OPG103 (DNA-directed RNA polymerase 22 kDa subunit) in Vaccinia virus [P68609]

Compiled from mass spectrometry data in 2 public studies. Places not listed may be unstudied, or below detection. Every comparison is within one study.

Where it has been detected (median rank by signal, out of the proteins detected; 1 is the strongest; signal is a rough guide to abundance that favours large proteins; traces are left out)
• HFFF-TERT fibroblasts (Homo sapiens with Vaccinia virus)	rank 3900 of 7200 (1 study)

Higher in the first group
• vaccinia virus 6 h vs 18 h mock [human HFFF-TERT fibroblasts]: 7.5× (n=3)
• vaccinia virus 8 h vs 18 h mock [human HFFF-TERT fibroblasts]: 10× (n=3)
• vaccinia virus 12 h vs 18 h mock [human HFFF-TERT fibroblasts]: 13× (n=3)
• vaccinia virus 18 h vs 18 h mock [human HFFF-TERT fibroblasts]: 16× (n=3)
• vaccinia virus vs mock, both with AraC for 6 h [human HFFF-TERT fibroblasts]: 6.9× (n=3)
• vvDD-IL15 vaccinia virus infection vs mock [human PANC-1 pancreatic carcinoma cells]: 7.2× (n=4)
• vvDD-IL2 vaccinia virus infection vs mock [human PANC-1 pancreatic carcinoma cells]: 4.2× (n=4)